**rpl27 – Large ribosomal subunit protein eL27, Danio rerio [Q7ZV82]**

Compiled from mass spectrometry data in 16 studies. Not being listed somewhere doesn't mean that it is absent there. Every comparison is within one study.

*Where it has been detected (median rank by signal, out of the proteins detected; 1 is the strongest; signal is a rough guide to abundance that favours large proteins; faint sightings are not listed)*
* larval trunk  rank 160 of 5700 (1 study)
* embryo  rank 120 of 2700 (4 studies, 84 to 600)
* PAC2 cells  rank 200 of 6400 (1 study)
* endothelial cells  rank 220 of 2000 (1 study)
* liver  rank 270 of 3000 (2 studies, 100 to 440)
* larva  rank 330 of 3700 (2 studies, 320 to 340)
* retina  rank 220 of 1300 (1 study)
* brain  rank 260 of 800 (1 study)
* ventricle  rank 700 of 5000 (1 study)
* atrium  rank 740 of 5300 (1 study)
* testis  rank 650 of 1100 (1 study)
* sperm  rank 2000 of 4700 (1 study)

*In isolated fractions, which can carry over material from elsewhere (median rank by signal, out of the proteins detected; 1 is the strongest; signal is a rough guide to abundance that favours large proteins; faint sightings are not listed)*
* lens, cortex  rank 160 of 1600 (1 study)
* lens, nucleus  rank 240 of 1500 (1 study)